== ADP/ATP translocase (APZ42_016539), Daphnia magna ==

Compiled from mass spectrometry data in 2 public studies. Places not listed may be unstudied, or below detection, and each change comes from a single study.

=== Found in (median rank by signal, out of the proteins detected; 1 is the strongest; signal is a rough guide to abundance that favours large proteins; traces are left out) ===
whole body: no. 30 of 4400 (1 study)
gut: no. 47 of 5000 (1 study)
whole organism: no. 68 of 2300 (1 study)